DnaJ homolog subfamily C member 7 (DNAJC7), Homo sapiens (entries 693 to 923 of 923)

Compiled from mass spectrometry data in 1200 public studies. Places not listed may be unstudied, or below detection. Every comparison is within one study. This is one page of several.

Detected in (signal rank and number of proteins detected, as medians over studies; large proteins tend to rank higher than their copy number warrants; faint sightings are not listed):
- subcutaneous adipose tissue  no. 3000 of 4800 (2 studies, 2500 to 3500)
- colorectal adenoma  no. 3100 of 5200 (2 studies, 3000 to 3300)
- proximal tubular epithelial cells  no. 3500 of 6400 (1 study)
- adrenal gland  no. 3700 of 6900 (2 studies, 3100 to 4300)
- blastocyst  no. 3400 of 5800 (1 study)
- LGG275 astrocytoma cells  no. 3600 of 5300 (1 study)
- germinal vesicle oocytes  no. 3900 of 6000 (1 study)
- intestinal organoid monolayers (Homo sapiens with microbial community)  no. 4100 of 6300 (1 study)
- thoracic aorta  no. 4300 of 6800 (1 study)
- 2-cell embryo  no. 4100 of 6100 (1 study)

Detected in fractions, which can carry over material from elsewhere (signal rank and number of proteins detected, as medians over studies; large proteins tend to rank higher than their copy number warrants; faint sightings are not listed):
- K562 cells, NP-40-soluble fraction  no. 97 of 5400 (1 study)
- K562 cells, lysosomal insoluble fraction  no. 190 of 3600 (1 study)
- Huh7 cells, cytoplasm  no. 290 of 5700 (1 study)
- SHEP21N cells, membranes  no. 260 of 3200 (1 study)
- HEK293 cells, soluble fraction  no. 370 of 4300 (1 study)
- HEK293T cells, microsomes  no. 520 of 6400 (1 study)
- HEK293T cells, polyG inclusions  no. 150 of 520 (1 study)
- ARPE-19 cells, extracellular vesicles  no. 280 of 1700 (1 study)
- KE-37 cells, centrosomes  no. 390 of 3000 (1 study)
- LAPC-4 cells, extracellular vesicles  no. 540 of 5600 (1 study)
- HEK293T cells, extracellular vesicles  no. 350 of 2300 (4 studies, 100 to 580)
- HEK293T cells, lysosomes  no. 380 of 2600 (1 study)
- HBEC34-KT cells, culture medium  no. 530 of 5000 (1 study)
- HEK293 cells, cytosol  no. 450 of 3500 (1 study)
- fibroblasts, cytosol  no. 590 of 6100 (1 study)
- fibroblasts, cytosol (Homo sapiens with Murine respirovirus)  no. 590 of 5900 (1 study)
- HIPEC cells, extracellular vesicles  no. 390 of 2200 (1 study)
- Expi293F cells, extracellular vesicles  no. 450 of 2900 (1 study)
- HIPEC cells, extracellular vesicles (Homo sapiens with Human betaherpesvirus 5)  no. 420 of 2300 (1 study)
- HEK293F cells, cytoplasm  no. 670 of 5700 (1 study)
- K562 cells, lysosomes  no. 550 of 3700 (1 study)
- HCT116 cells, cytoplasm  no. 490 of 2700 (1 study)
- Jurkat cells, extracellular vesicles  no. 650 of 4600 (1 study)
- P493-6 cells, membranes  no. 520 of 2700 (1 study)
- apoptotic bodies, extracellular vesicles  no. 480 of 2200 (1 study)
- HEK293T cells, FUS droplets  no. 510 of 2400 (1 study)
- MOLM-14 cells, extracellular vesicles  no. 560 of 2800 (1 study)
- HEK293F cells, cytosol  no. 610 of 2900 (1 study)
- HEK293 cells, culture medium  no. 580 of 2500 (1 study)
- COLO 205 cells, extracellular vesicles  no. 540 of 2100 (1 study)
- virions (Zaire ebolavirus with Homo sapiens)  no. 750 of 3300 (1 study)
- MDA-MB-231 cells, nucleus  no. 900 of 4600 (1 study)
- KM12L4a cells, culture medium  no. 700 of 2700 (1 study)
- BLaER1 cells, chromatin  no. 940 of 4800 (1 study)
- HEK293 cells, exported nanoparticle-condensate complexes  no. 700 of 2500 (1 study)
- T128 cells, cell surface  no. 740 of 2800 (1 study)
- pancreatic cancer cell lines, culture medium  no. 930 of 4100 (1 study)
- MDA-MB-231 cells, culture medium  no. 860 of 3000 (1 study)
- BEAS-2B cells, cytoplasm  no. 980 of 3800 (1 study)
- iPSC-derived motor neurons, synaptosomes  no. 920 of 3300 (1 study)
- U2OS cells, nucleus  no. 900 of 3100 (1 study)
- ASC52telo cells, extracellular vesicles  no. 1000 of 3700 (1 study)
- lung cancer cell lines, culture medium  no. 1100 of 4100 (1 study)
- cancer-associated fibroblasts, culture medium  no. 1100 of 4100 (1 study)
- MDA-MB-231 cells, membranes  no. 1200 of 4300 (1 study)
- fibroblasts, organelles (Homo sapiens with Murine respirovirus)  no. 1500 of 6700 (1 study)
- IMR-90 cells, insoluble fraction  no. 1600 of 7300 (1 study)
- colorectal cancer cell lines, culture medium  no. 1200 of 4100 (1 study)
- HEK293F cells, nucleus  no. 1400 of 5100 (1 study)
- Huh7 cells, nucleus  no. 1300 of 4200 (1 study)
- fibroblasts, nucleus  no. 1600 of 6600 (1 study)
- fibroblasts, organelles  no. 1600 of 6700 (1 study)
- naive pluripotent stem cells, chromatin  no. 1500 of 5600 (1 study)
- fibroblasts, nucleus (Homo sapiens with Murine respirovirus)  no. 1600 of 6600 (1 study)
- cerebral cortex, synaptoneurosomes  no. 1500 of 5400 (1 study)
- glioblastoma cells, mitochondria-associated membranes  no. 2200 of 7500 (1 study)

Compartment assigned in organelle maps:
- cytosol  U2OS cells, NCI-H2009 cells, HEK293 cells, SGBS adipocytes, SGBS preadipocytes, THP-1 cells
- dense cytosol  MRC-5 cells, fibroblasts

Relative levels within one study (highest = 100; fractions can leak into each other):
- haematopoietic and lymphoid cancer cell lines 100, kidney cancer cell lines 62, skin cancer cell lines 61, endometrium cancer cell lines 60, down to biliary tract cancer cell lines 39
- SK-BR-3 cells 100, HCC1954 cells 85, HCC1937 cells 85, LCC2 cells 80, down to HCC70 cells 48
- HCC1599 cells 100, HCC1937 cells 90, MDA-MB-231 cells 61, BT-549 cells 48, down to MDA-MB-453 cells 34
- THP-1 cells 100, SIG-M5 cells 77, RS4;11 cells 68, MV4-11 cells 68, down to SET-2 cells 27
- G-361 cells 100, SH-4 cells 81, A375 cells 77, SK-MEL-1 cells 68, down to SK-MEL-3 cells 46
- SU.86.86 cells 100, COR-L24 cells 81, KYSE-270 cells 80, TT cells 47
- 2102Ep cells 100, embryonic stem cells 35, foreskin fibroblasts 24
- HEK293T cells 100, Jurkat cells 66, SK-N-AS cells 47, CAL-33 cells 45
- HEK293T cells 100, U2OS cells 68, HCT116 cells 67, RPE1 cells 50
- A431 cells 100, K562 cells 90, Jurkat cells 77, LPS141 cells 66, down to MCF7 cells 42
- MIA PaCa-2 cells 100, SW1990 cells 95, HPAC cells 85, Panc 10.05 cells 72, down to PANC-1 cells 45
- JHOC-5 cells 100, SK-OV-3 cells 90, ES-2 cells 81, IGROV1 cells 76, down to KURAMOCHI cells 27
- fractions of HEK293T cells: whole 100, microsomes 52, REEP5-positive ER membrane vesicles 50
- fractions of MDA-MB-231 cells: small extracellular vesicles 100, blebbisomes 89, motile vesicles 69, large extracellular vesicles 39

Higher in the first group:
- EBV infection (2 days) vs uninfected [primary B cells isolated from human peripheral blood and cultured]: 1.7× (n=3)
- EBV infection (4 days) vs uninfected [primary B cells isolated from human peripheral blood and cultured]: 2× (n=3)
- EBV infection (7 days) vs uninfected [primary B cells isolated from human peripheral blood and cultured]: 1.6× (n=3)
- EBV infection (14 days) vs uninfected [primary B cells isolated from human peripheral blood and cultured]: 1.4× (n=3)
- EBV infection (28 days) vs uninfected [primary B cells isolated from human peripheral blood and cultured]: 1.5× (n=3)
- triple-negative breast tumor vs matched adjacent non-tumor tissue [surgically resected breast tissue from patients with triple-negative breast cancer]: 1.9× (n=9)
- TNFa-mix vs untreated [human Caco-2 cells]: 1.7× (n=6)
- SARS-CoV-2 infection (24 h) vs mock [human Calu-3 cells]: 1.4× (n=3)
- 48 h after BCR stimulation vs before stimulation [primary chronic lymphocytic leukemia B cells from peripheral blood of patients, cultured ex vivo]: 1.9× (n=6)
- 96 h after BCR stimulation vs before stimulation [primary chronic lymphocytic leukemia B cells from peripheral blood of patients, cultured ex vivo]: 2.6× (n=6)
- luminespib vs DMSO [CT5-3hTERT cancer-associated fibroblast spheroids]: 1.5× (n=3)
- FBL knockdown vs scrambled control, 48 h [cultured human cells]: 1.4× (n=3)
- FBL knockdown vs scrambled control, 96 h [cultured human cells]: 1.6× (n=3)
- conversion into adipocyte-like cells vs non-converted fibroblasts [normal human dermal fibroblasts cultured in vitro]: 1.6× (n=6)
- toxic epidermal necrolysis vs healthy skin [pan-cytokeratin-positive keratinocytes laser-microdissected from FFPE skin biopsies of people]: 1.8× (n=5)
- GFP-nb-killswitch vs GFP-nb alone [nucleoli isolated from GFP-NPM1 knock-in human HCT-116 cells expressing GFP nanobody]: 3.1× (n=4)
- heat shock vs control [crude chromatin fraction of human HEK293 cells]: 2.2× (n=3)
- heat shock followed by recovery vs control [crude chromatin fraction of human HEK293 cells]: 2.7× (n=3)
- Httex1 72Q vs Httex1 16Q [urea-soluble insoluble fraction of human HEK293 cells transfected with huntingtin exon 1 constructs]: 950× (n=3)
- Httex1 72Q-GFP vs GFP alone [urea-soluble insoluble fraction of human HEK293 cells transfected with huntingtin exon 1 constructs]: 300× (n=3)
- MG132 vs untreated, in wild type [mitochondria isolated from human HEK293 cells]: 1.6× (n=3)
- MARCHF6 knockout vs non-targeting control [human HEK293T cells]: 1.3× (n=3)
- 25 µM mitragynine (24 h) vs DMSO vehicle [human HT-29 colorectal adenocarcinoma cells]: 1.6× (n=5)
- iPSC 201B7 vs parental dermal fibroblasts [human induced pluripotent stem cells 201B7 vs human dermal fibroblasts HDF1388 in culture]: 2.2× (n=3)
- lesional vs non-lesional skin of psoriasis patients [laser-microdissected inner epidermis (excluding stratum corneum) of human skin biopsies]: 1.6× (n=8)
- IFNγ plus LPS (48 h) vs untreated [macrophages differentiated from human induced pluripotent stem cells]: 1.6× (n=3)
- ATP6V1E1 knockdown vs non-targeting control [lysosomes isolated by Lyso-IP from human K562 CRISPRi cells (total lysosomal extract)]: 1.3× (n=3)
- hepatocellular carcinoma tumor vs adjacent non-tumor tissue [liver tissue from patients with hepatocellular carcinoma]: 1.8× (n=124)
- large cell neuroendocrine carcinoma vs adenocarcinoma [early-stage non-small cell lung cancer tumours]: 1.4× (n=10)
- transformed M1B26 cells vs MCF10A cells [FACS-sorted green-labelled human M1B26 cells (transformed MCF10A derivative) vs FACS-sorted red-labelled human MCF10A breast epithelial cells]: 1.5× (n=5)
- hypoxia (1% O2) vs normoxia [mitochondria isolated from human MCF-7 cells]: 2.5×
- IFNγ (250 U/ml, 48 h) vs untreated [human MD55A3 melanoma cells]: 2.1× (n=2)
- MDA-MB-231 triple-negative breast cancer cells vs non-tumorigenic MCF-10A cells [human MDA-MB-231 breast cancer cells vs human MCF-10A breast epithelial cells]: 1.6× (n=9)
- CPYPP (10 µM, 24 h) vs untreated [human MDA-MB-435 cells]: 2.4× (n=2)
- SETDB1 knockdown vs control siRNA, both with TGFb1 [conditioned medium of immortalized Duchenne muscular dystrophy human myotubes]: quantified only in siSETDB1 + TGFb (n=3)
- 12 h after enzymatic dissociation vs undissociated monolayer [human induced pluripotent stem cell-derived retinal pigment epithelium monolayers]: 1.5× (n=3)
- 48 h after enzymatic dissociation vs undissociated monolayer [human induced pluripotent stem cell-derived retinal pigment epithelium monolayers]: 1.8× (n=3)

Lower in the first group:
- 6 Gy irradiation (48 h) vs untreated, in PBRM1 knockout cells [human 1BR3-hTERT immortalized fibroblasts]: 1.5× (n=2)
- 22Rv1 prostate cancer cells vs benign RWPE-1 cells, both in MEM [human 22Rv1 prostate cancer cells vs human RWPE-1 benign prostate epithelial cells]: 1.7× (n=3)
- day 25 vs day 0 of differentiation [human cerebral organoids derived from stem cells]: 2× (n=4)
- day 43 vs day 0 of differentiation [human cerebral organoids derived from stem cells]: 1.5× (n=4)
- day 70 vs day 0 of differentiation [human cerebral organoids derived from stem cells]: 2× (n=4)
- day 120 vs day 0 of differentiation [human cerebral organoids derived from stem cells]: 2.2× (n=4)
- cortical organoids (IDMA medium) vs undifferentiated iPSCs [10-week cortical organoids differentiated from human induced pluripotent stem cells vs human induced pluripotent stem cells (UCLiOO017-A-1 line)]: 3.3× (n=3)
- cortical organoids (BrainPhys medium) vs undifferentiated iPSCs [10-week cortical organoids differentiated from human induced pluripotent stem cells vs human induced pluripotent stem cells (UCLiOO017-A-1 line)]: 3.7× (n=3)
- 14 days of differentiation (PBS) vs undifferentiated [human neural stem cells differentiated in culture for 14 days vs human neural stem cells in culture]: 1.9× (n=3)
- 60 days of differentiation vs undifferentiated stem cells [human neocortex-derived neuroepithelial stem cell cultures]: 1.6× (n=3)
- 90 days of differentiation vs undifferentiated stem cells [human neocortex-derived neuroepithelial stem cell cultures]: 1.6× (n=3)
- 120 days of differentiation vs undifferentiated stem cells [human neocortex-derived neuroepithelial stem cell cultures]: 1.8× (n=2)
- embryoid body differentiation vs undifferentiated stem cells [embryoid bodies differentiated from human H9 embryonic stem cells vs human H9 embryonic stem cells]: 1.5× (n=3)
- embryoid body differentiation vs undifferentiated stem cells [embryoid bodies differentiated from human HS980 embryonic stem cells vs human HS980 embryonic stem cells]: 1.6× (n=3)
- STIL vs FOXJ1-negative epithelium [laser-microdissected epithelial cells from human fallopian tube lesions and high-grade serous carcinoma]: 1.7× (n=8)
- cerebral amyloid angiopathy vs non-demented controls (Braak 0-3) [frontal cortex tissue homogenates from human donors]: 1.5× (n=5)
- MRPS27 knockout vs wild type [human HEK293 cells]: 2.6× (n=4)
- ATPAF1, ATPAF2 and FMC1 triple knockout vs wild type [mitoplasts from human HEK293 cells]: 1.7× (n=2)
- TSPAN2 overexpression vs CD63 overexpression [extracellular vesicles from human HEK-293T cells]: 1.5× (n=3)
- day 11 vs day 7 of culture [human hematopoietic stem cells cultured ex vivo]: 2.1× (n=4)
- day 12 of hepatogenic differentiation vs day 0 undifferentiated [human induced pluripotent stem cells undergoing hepatogenic differentiation]: 2.6× (n=4)
- PHD2 and GSTP1 double knockout vs control [human HT29 colorectal cancer cells]: 1.9× (n=3)
- ionizing radiation-induced senescence vs proliferating cells [human hTERT RPE-1 retinal pigment epithelial cells]: 1.9× (n=4)
- day 7 vs day 0 of differentiation [human imBMEP-A immortalized bone marrow erythroid progenitor cells]: 19× (n=8)
- induced hepatocytes vs iPSCs, both control [induced hepatocytes differentiated from human iPSCs in culture vs human induced pluripotent stem cells]: 2.4× (n=5)
- Ngn2-induced neurons (18 days) vs hiPSCs [human hiPSC-derived Ngn2-induced neurons vs human hiPSCs]: 2.6× (n=2)
- differentiation time point 10 vs time point 1 [human iPSC-derived NGN2-induced glutamatergic neurons]: 2.5× (n=2)
- day 4 vs day 0 of neuronal differentiation [H9 human embryonic stem cells differentiating into induced neurons by NGN2 induction]: 1.3× (n=2)
- day 6 vs day 0 of neuronal differentiation [H9 human embryonic stem cells differentiating into induced neurons by NGN2 induction]: 1.6× (n=2)
- day 12 vs day 0 of neuronal differentiation [H9 human embryonic stem cells differentiating into induced neurons by NGN2 induction]: 1.4× (n=2)
- 9 days of differentiation vs undifferentiated iPSCs [human iPSC-derived NGN2-induced glial-free excitatory neurons (igNeurons) differentiated from iPSCs]: 3.6× (n=3)
- day 40 neurons vs undifferentiated iPSCs [human iPSC-derived NGN2-induced glial-free excitatory neurons (igNeurons) differentiated from iPSCs]: 3.5× (n=3)
- day 7 of neuronal induction vs undifferentiated iPSCs [human iPSC-derived cells carrying doxycycline-inducible NGN2, cultured feeder-free]: 2.3× (n=3)
- day 14 of neuronal induction vs undifferentiated iPSCs [human iPSC-derived cells carrying doxycycline-inducible NGN2, cultured feeder-free]: 2.1× (n=3)
- day 17 of differentiation vs day 0 [human induced pluripotent stem cells differentiated into keratinocytes in culture]: 2.4× (n=5)
- day 7 of neuronal differentiation vs undifferentiated iPSCs [human KOLF2.1J iPSCs differentiated into neurons in culture]: 2.2× (n=5)
- day 10 of neuronal differentiation vs undifferentiated iPSCs [human KOLF2.1J iPSCs differentiated into neurons in culture]: 2.4× (n=5)
- day 14 of neuronal differentiation vs undifferentiated iPSCs [human KOLF2.1J iPSCs differentiated into neurons in culture]: 2.7× (n=5)
- day 21 of neuronal differentiation vs undifferentiated iPSCs [human KOLF2.1J iPSCs differentiated into neurons in culture]: 2.7× (n=5)
- day 28 of neuronal differentiation vs undifferentiated iPSCs [human KOLF2.1J iPSCs differentiated into neurons in culture]: 2.3× (n=5)
- day 5 vs day 3 of doxycycline-induced NGN3 differentiation [human NGN3-inducible iPSC-derived neurons (NGN3m line) differentiated in culture]: 1.7× (n=3)
- day 7 of differentiation vs day 0 iPSCs [human Ff-I01 iPSCs differentiated into hepatocyte-like cells in 2D culture]: 1.7× (n=3)
- day 9 of differentiation vs day 0 iPSCs [human Ff-I01 iPSCs differentiated into hepatocyte-like cells in 2D culture]: 2× (n=3)
- day 11 of differentiation vs day 0 iPSCs [human Ff-I01 iPSCs differentiated into hepatocyte-like cells in 2D culture]: 2.2× (n=3)
- day 13 of differentiation vs day 0 iPSCs [human Ff-I01 iPSCs differentiated into hepatocyte-like cells in 2D culture]: 3.1× (n=3); this study has 2 more such comparisons
- apical-out suspension culture vs Matrigel culture, both in differentiation medium for 6 days [human jejunal enteroids derived from adult stem cells]: 1.8× (n=4)
- PMA vs untreated, in SNORD91A-inactivated cells [human K562 cells with SNORD91A gene inactivated]: 1.6× (n=4)
- differentiation day 2 (48 h) vs proliferating myoblasts (day -1) [immortalized human KM155C25 skeletal muscle satellite cells]: 1.3× (n=3)
- 10 nM R1881 vs ethanol vehicle [human LNCaP cells grown in charcoal-stripped serum medium]: 1.5× (n=3)
- day 15 of differentiation vs day 0, wild type [human LUHMES cells differentiated towards neurons in culture]: 3.7× (n=3)
- co-culture with neural progenitor cells vs spheroids alone [human MCF-7 breast cancer cells FACS-sorted from 3D spheroids]: 1.4× (n=4)
- palbociclib (7 days) vs DMSO, in serum-containing medium [human MDA-MB-231 breast cancer cells]: 1.9× (n=2)
- palbociclib (7 days) vs DMSO, serum-free medium for the last 24 h [human MDA-MB-231 breast cancer cells]: 1.6× (n=3)
- day 2 vs day 0 of adipogenic induction, no inhibitor [human mesenchymal stem cells during induced adipogenic differentiation]: 1.6× (n=3)
- crenolanib plus HPI-1 combination vs DMSO control [human MOLM-14 acute myeloid leukemia cells]: 1.3× (n=3)
- 100 nM crenolanib vs DMSO control [extracellular vesicles secreted by human MOLM-14 acute myeloid leukemia cells]: 1.6× (n=3)
- 10 nM crenolanib plus 50 nM HPI-1 vs DMSO control [extracellular vesicles secreted by human MOLM-14 acute myeloid leukemia cells]: 1.5× (n=3)
- ALKAL2 with lorlatinib vs ALKAL2 alone, 24 h [human NB1 neuroblastoma cells]: 1.4× (n=2)
- day 59 duct-like organoids vs day 13 pancreatic progenitors [pancreatic cells differentiated in vitro from human embryonic stem cell line HUES8]: 1.4× (n=3)
- 500 nM brequinar (7 days) vs DMSO [human PaTu-8902 pancreatic cancer cells]: 1.5× (n=3)
- 5 uM brequinar (7 days) vs DMSO [human PaTu-8902 pancreatic cancer cells]: 1.4× (n=3)
- 5 uM brequinar (24 h) vs DMSO [human PaTu-8988T pancreatic cancer cells]: 1.3× (n=3)
- PC3 prostate cancer cells vs benign RWPE-1 cells, both in MEM [human PC3 prostate cancer cells vs human RWPE-1 benign prostate epithelial cells]: 1.7× (n=3)
- day 3 vs day 0 of neuronal induction, 2D culture [human ReNcell neural stem cells differentiated into neurons]: 2× (n=2)
- day 8 vs day 0 of neuronal induction, 2D culture [human ReNcell neural stem cells differentiated into neurons]: 2.4× (n=2)
- day 18 vs day 0 of neuronal induction, 2D culture [human ReNcell neural stem cells differentiated into neurons]: 2.3× (n=2)
- day 3 vs day 0 of neuronal induction, 3D culture [human ReNcell neural stem cells differentiated into neurons]: 1.5× (n=2); this study has 2 more such comparisons
- retinoic acid (7 days) vs vehicle [human SH-SY5Y neuroblastoma cells]: quantified only in vehicle 7 d (n=3)
- differentiated vs undifferentiated, wild type [human SH-SY5Y neuroblastoma cells]: 1.8× (n=3)
- retinoic acid in 10% FBS for 6 days vs undifferentiated [human SH-SY5Y neuroblastoma cells]: 2× (n=3)
- retinoic acid then retinoic acid plus TPA in 10% FBS for 6 days vs undifferentiated [human SH-SY5Y neuroblastoma cells]: 2.2× (n=3)
- retinoic acid in 3% FBS for 6 days vs undifferentiated [human SH-SY5Y neuroblastoma cells]: 1.7× (n=3)
- retinoic acid then retinoic acid plus TPA in 3% FBS for 6 days vs undifferentiated [human SH-SY5Y neuroblastoma cells]: 1.9× (n=3)
- differentiation for 10 days vs undifferentiated, wild type [human SH-SY5Y neuroblastoma cells]: 1.7× (n=3)
- FB23-2 (8 µM, 24 h) vs DMSO [patient-derived SU-DIPGXIII diffuse midline glioma cells]: 1.7× (n=3)
- PMA-differentiated M0 macrophages vs undifferentiated THP-1 monocytes [PMA-differentiated human THP-1 macrophages vs human THP-1 cells]: 1.6× (n=3)
- 2% DMSO vs N2B27 medium without DMSO [human naive pluripotent stem cells differentiated in 2D culture toward trophectoderm]: 1.5×
- TA shRNA knockdown vs no knockdown, both with doxycycline for 9 days [human WaGa Merkel cell carcinoma cells]: 1.7× (n=3)

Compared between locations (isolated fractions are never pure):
- embryonal carcinoma cells vs foreskin fibroblasts [Homo sapiens]: 4× higher (n=3)
- nucleus vs cytoplasm in mock-infected cells [Homo sapiens cultured cells]: 1.9× lower (n=4)
- fibroblasts vs iPSCs [Homo sapiens]: 1.6× lower (n=3)
- foreskin fibroblasts vs H9 embryonic stem cells [Homo sapiens]: 1.5× lower (n=3)
- foreskin fibroblasts vs HS980 embryonic stem cells [Homo sapiens]: 1.6× lower (n=3)
- nuclear vs cytoplasmic fraction, mock-infected [Homo sapiens foreskin fibroblasts]: 3.3× lower (n=3)
- nuclear fraction vs cytoplasmic fraction [Homo sapiens HEK293F cells]: 2× lower (n=4)
- microsomes vs cell lysate [human HEK293T cells expressing cleavable epitope-tagged REEP5]: 1.9× lower (n=3)
- microsomes vs cell lysate [human HEK293T cells expressing cleavable epitope-tagged SEC61b]: 1.8× lower (n=3)
- hepatic stellate cells vs hepatocytes [Homo sapiens]: 5.6× higher (n=3)
- Huh-7 Lunet hepatoma cells vs HEK293 cells [Homo sapiens]: 1.7× lower (n=4)
- neurites vs somata, wild-type ZNF804A [Homo sapiens iPSC-derived cortical neurons]: 1.9× higher (n=5)
- 30,000 g pellet vs 10,000 g pellet [extracellular vesicles from conditioned medium of human Jurkat cells]: 1.5× lower (n=3)
- 100,000 g pellet vs 10,000 g pellet [extracellular vesicles from conditioned medium of human Jurkat cells]: 1.7× lower (n=3)
- KURAMOCHI vs OVSAHO cells [Homo sapiens]: 1.5× lower (n=6)
- KURAMOCHI vs NIHOVCAR3 cells [Homo sapiens]: 2.2× lower (n=6)
- liver sinusoidal endothelial cells vs hepatocytes [Homo sapiens]: 8.3× higher (n=3)
- low-density vs normal-density neutrophils, both from G-CSF-treated donors [Homo sapiens]: 1.9× higher (n=6)
- MCF-7 vs HEK293 cells [Homo sapiens]: 5.4× lower (n=3)
- nucleus vs whole cell input [human neural stem cells]: 1.6× lower (n=4)
- nucleus vs cytosol [human neural stem cells]: 1.7× lower (n=4)
- hSYN1::dTomato+ neurons vs SOX2::EGFP+ progenitors at day 40 [Homo sapiens]: 1.6× lower (n=3)
- hSYN1::dTomato+ neurons vs SOX2::EGFP+ progenitors at day 60 [Homo sapiens]: 1.4× lower (n=3)
- hSYN1::dTomato+ neurons vs SOX2::EGFP+ progenitors at day 90 [Homo sapiens]: 1.4× lower (n=3)
- hSYN1::dTomato+ neurons vs SOX2::EGFP+ progenitors at day 120 [Homo sapiens]: 1.5× lower (n=3)
- PC3 vs 22RV1 cells, both vehicle controls in full medium [Homo sapiens]: 2.4× higher (n=2)

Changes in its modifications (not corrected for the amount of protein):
- K128 ubiquitination (GlyGly-Lys) (Q99615): SARS-CoV-2 infection (24 h) vs mock [human A549-ACE2 cells]: 2.5× higher (n=4)
- K390 ubiquitination (GlyGly-Lys) (Q99615): SARS-CoV-2 infection (24 h) vs mock [human A549-ACE2 cells]: 1.9× higher (n=4)
- K390 ubiquitination (diGly remnant on lysine) (Q99615): CCNF knockout vs wild type [human SH-SY5Y cells]: 1.6× lower (n=4)
- Y327 phosphotyrosine (Q99615): pirtobrutinib vs DMSO in wild-type BTK cells [human TMD8 lymphoma cells expressing BTK]: 2.2× lower (n=2)
- Y327 phosphotyrosine (Q99615): pirtobrutinib vs DMSO in BTK L528W cells [human TMD8 lymphoma cells expressing BTK]: 2.2× lower (n=3)
- Y38 phosphotyrosine (Q99615): BTK L528W vs wild-type BTK, both DMSO-treated [human TMD8 lymphoma cells expressing BTK]: 1.5× lower (n=2)
- Y38 phosphotyrosine (Q99615): pirtobrutinib vs DMSO in wild-type BTK cells [human TMD8 lymphoma cells expressing BTK]: 1.8× lower (n=2)
- Y38 phosphotyrosine (Q99615): pirtobrutinib vs DMSO in BTK L528W cells [human TMD8 lymphoma cells expressing BTK]: 1.9× lower (n=3)